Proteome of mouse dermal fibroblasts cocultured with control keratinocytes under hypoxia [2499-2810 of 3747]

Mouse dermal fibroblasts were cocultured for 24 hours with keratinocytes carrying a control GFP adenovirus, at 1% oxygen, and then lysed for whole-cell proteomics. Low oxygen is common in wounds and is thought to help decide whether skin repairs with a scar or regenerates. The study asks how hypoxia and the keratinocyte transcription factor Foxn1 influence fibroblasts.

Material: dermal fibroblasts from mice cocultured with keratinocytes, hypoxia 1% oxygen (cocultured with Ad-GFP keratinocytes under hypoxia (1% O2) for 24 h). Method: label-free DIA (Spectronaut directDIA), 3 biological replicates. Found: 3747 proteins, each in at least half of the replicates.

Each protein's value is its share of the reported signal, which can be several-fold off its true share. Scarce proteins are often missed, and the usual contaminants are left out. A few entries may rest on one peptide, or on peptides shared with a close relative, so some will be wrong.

Slc27a4: 29 ppm; Tm9sf1: 29 ppm; Scrn1: 29 ppm; Gsk3a: 29 ppm; Acot13: 29 ppm; Tnpo2: 29 ppm; Usp47: 29 ppm; Nudt9: 29 ppm.
Ppp5c: 29 ppm; Psmg2: 29 ppm; Add3: 29 ppm; Usp4: 29 ppm; Fcsk: 29 ppm; Adamts2: 29 ppm; Tmem30a: 29 ppm; Mtatp6: 29 ppm.
Tmem87a: 29 ppm; Prpf6: 29 ppm; Xkr5: 29 ppm; Dnajc1: 29 ppm; Wnt5a: 29 ppm; Cpsf1: 29 ppm; Lactb2: 29 ppm; Stat6: 29 ppm.
Mcm4: 28 ppm; Stxbp3: 28 ppm; Cd82: 28 ppm; Commd5: 28 ppm; Vma22: 28 ppm; Ccdc9b: 28 ppm; Bles03: 28 ppm; Stam: 28 ppm.
Gstt3: 28 ppm; Htra2: 28 ppm; Mboat7: 28 ppm; Prpf4: 28 ppm; Ube2d1: 28 ppm; Sart1: 28 ppm; Erlec1: 28 ppm; Dpm3: 28 ppm.
Cnot9: 28 ppm; Hexim1: 28 ppm; Cds2: 28 ppm; Gga1: 28 ppm; Adamts5: 28 ppm; Nceh1: 28 ppm; Lamb2: 28 ppm; Rasa3: 28 ppm.
Senp3: 28 ppm; Osgep: 28 ppm; Mmp2: 28 ppm; Map2k4: 28 ppm; Poglut1: 28 ppm; Erbin: 28 ppm; Rbfox2: 28 ppm; Fxr2: 28 ppm.
Grpel1: 28 ppm; Ranbp9: 28 ppm; Stx4: 28 ppm; Tgfbr3: 28 ppm; Rrs1: 28 ppm; Lama4: 28 ppm; Casp8: 28 ppm; Pals2: 28 ppm.
Pcbp3: 28 ppm; Carnmt1: 27 ppm; Prkag1: 27 ppm; Exosc6: 27 ppm; Saraf: 27 ppm; Cert1: 27 ppm; Tprkb: 27 ppm; Hs1bp3: 27 ppm.
Rnaset2a/Rnaset2b: 27 ppm; Dnajc5: 27 ppm; Lyn: 27 ppm; Clip1: 27 ppm; Elp1: 27 ppm; Csnk1d: 27 ppm; Mpdu1: 27 ppm; Grm1: 27 ppm.
Metap2: 27 ppm; Gpx3: 27 ppm; Gstt1: 27 ppm; Map4k5: 27 ppm; Nup58: 27 ppm; Retreg3: 27 ppm; Cbfb: 27 ppm; Rpe: 27 ppm.
Hmgcl: 27 ppm; Fnta: 27 ppm; Oxa1l: 27 ppm; Smpdl3a: 27 ppm; Vcan: 27 ppm; Hint2: 27 ppm; Piezo1: 27 ppm; Dnaja3: 27 ppm.
Dnajb12: 27 ppm; Ldlrap1: 27 ppm; Ncbp3: 27 ppm; Fmr1: 27 ppm; Mrps14: 27 ppm; Egln1: 27 ppm; Rnf7: 27 ppm; Nxn: 27 ppm.
Cdc16: 27 ppm; Rnf25: 27 ppm; Zranb2: 27 ppm; Eps15: 27 ppm; Dsp: 27 ppm; Llgl1: 26 ppm; Hmgcs1: 26 ppm; Nudcd3: 26 ppm.
Nifk: 26 ppm; Stk38: 26 ppm; Gltp: 26 ppm; Vps36: 26 ppm; Sap30bp: 26 ppm; Gemin5: 26 ppm; Eif2b2: 26 ppm; Bola1: 26 ppm.
Ppp1r12c: 26 ppm; Ankrd17: 26 ppm; Apoo: 26 ppm; Nif3l1: 26 ppm; Fgd3: 26 ppm; Thbd: 26 ppm; Hacd3: 26 ppm; Ecscr: 26 ppm.
Gbp1: 26 ppm; Strip1/Strip2: 26 ppm; Coq8b: 26 ppm; Prkg1: 26 ppm; Nup54: 26 ppm; Atad3a: 26 ppm; Mapkapk2: 26 ppm; Huwe1: 26 ppm.
Eif4g3: 26 ppm; Mta1: 26 ppm; Col16a1: 26 ppm; Ik: 26 ppm; Lrrc32: 26 ppm; Bckdha: 26 ppm; Itsn1: 26 ppm; Poldip3: 26 ppm.
Nup107: 26 ppm; Raver1: 26 ppm; Dcaf8: 26 ppm; Eif4e2: 26 ppm; Tpmt: 26 ppm; Ociad2: 26 ppm; Usp39: 26 ppm; Eif2ak2: 26 ppm.
Isyna1: 26 ppm; Smpd4: 25 ppm; Ufl1: 25 ppm; Fam98a: 25 ppm; Strn: 25 ppm; Sltm: 25 ppm; Gcdh: 25 ppm; Ltbp1: 25 ppm.
Cops7a: 25 ppm; Arpc1a: 25 ppm; Slc12a9: 25 ppm; Pmpca: 25 ppm; Uchl4/Uchl3: 25 ppm; Wdr77: 25 ppm; Sil1: 25 ppm; Tgoln1/Tgoln2: 25 ppm.
Mecp2: 25 ppm; Col7a1: 25 ppm; Timp2: 25 ppm; Snf8: 25 ppm; Arl8a: 25 ppm; Gapvd1: 25 ppm; P2rx4: 25 ppm; Npm3: 25 ppm.
Nup188: 25 ppm; Gcc2: 25 ppm; Prrc2a: 25 ppm; Thoc6: 25 ppm; Tspan9: 25 ppm; Mindy1: 25 ppm; Isoc2a: 25 ppm; Cln5: 25 ppm.
Map3k20: 25 ppm; Cers5: 25 ppm; Gmpr2: 25 ppm; Dag1: 25 ppm; Itgb4: 25 ppm; Dnajb1: 25 ppm; Tnfrsf26: 25 ppm; Hdgfl3: 24 ppm.
Sf3a2: 24 ppm; Fbxl20: 24 ppm; Slc35a2: 24 ppm; Commd3: 24 ppm; Gtpbp4: 24 ppm; Ythdf1: 24 ppm; Ppan: 24 ppm; Ptpn1: 24 ppm.
Sec24a: 24 ppm; Pip4k2a: 24 ppm; Gclc: 24 ppm; Mrps27: 24 ppm; Mthfd2: 24 ppm; Sympk: 24 ppm; Gfm1: 24 ppm; Sel1l: 24 ppm.
Eno2: 24 ppm; Ptk2: 24 ppm; Ncbp1: 24 ppm; Rab11b: 24 ppm; Ppa2: 24 ppm; Bcap29: 24 ppm; Hdac6: 24 ppm; Exosc9: 24 ppm.
Dis3: 24 ppm; Dcn: 24 ppm; Ergic2: 24 ppm; Nadk: 24 ppm; Nit1: 24 ppm; Nup43: 23 ppm; Vasn: 23 ppm; Parp1: 23 ppm.
Eml4: 23 ppm; Iscu: 23 ppm; Slain2: 23 ppm; Znf326: 23 ppm; Ube3a: 23 ppm; Faf1: 23 ppm; Pcbp4: 23 ppm; Gmds: 23 ppm.
Stat5b: 23 ppm; Pex11b: 23 ppm; Glt8d1: 23 ppm; Septin10: 23 ppm; Pgm5: 23 ppm; Gpd1l: 23 ppm; Cul4a: 23 ppm; Sh3bp1: 23 ppm.
Vps11: 23 ppm; Trim3: 23 ppm; Opa1: 23 ppm; Glrx5: 23 ppm; Steap3: 23 ppm; Uap1: 23 ppm; Pam16: 23 ppm; Crot: 23 ppm.
Galk2: 23 ppm; Nol9: 23 ppm; Oxr1: 23 ppm; Actn2: 23 ppm; Ube4b: 23 ppm; Wdr26: 23 ppm; Snap29: 23 ppm; Q6PIU9 (Uncharacterized protein FLJ45252 homolog): 23 ppm.
Tbk1: 23 ppm; Ube2f: 23 ppm; Chmp6: 23 ppm; H2-Ab1: 23 ppm; Hebp2: 23 ppm; Tmem63a: 23 ppm; Cog1: 23 ppm; Rprd1b: 23 ppm.
Ctsf: 22 ppm; U2surp: 22 ppm; Mrps18b: 22 ppm; Cwc15: 22 ppm; Thoc3: 22 ppm; Asap1: 22 ppm; Tbcel: 22 ppm; Samd4a: 22 ppm.
Lama3: 22 ppm; Mgll: 22 ppm; Brox: 22 ppm; Stambpl1: 22 ppm; Trim16: 22 ppm; Ubqln1: 22 ppm; Nup85: 22 ppm; Tram2: 22 ppm.
Abcb7: 22 ppm; Exoc6b: 22 ppm; Acsl5: 22 ppm; Dnajc2: 22 ppm; Clmp: 22 ppm; Pnkp: 22 ppm; Mavs: 22 ppm; Iws1: 22 ppm.
Cbl: 22 ppm; Pofut1: 22 ppm; Pigs: 22 ppm; Plac8: 22 ppm; Dnph1: 22 ppm; Mrps35: 22 ppm; Aldh6a1: 22 ppm; Ube3c: 22 ppm.
Trappc4: 22 ppm; Evl: 22 ppm; Nfkb2: 22 ppm; Maff: 22 ppm; Preb: 22 ppm; Txlna: 22 ppm; Akap8: 22 ppm; Pdcd11: 22 ppm.
Ddx27: 22 ppm; Elovl5: 22 ppm; Odr4: 22 ppm; Anapc4: 22 ppm; Specc1: 22 ppm; Fhip2a: 22 ppm; Mcmbp: 22 ppm; Spats2l: 22 ppm.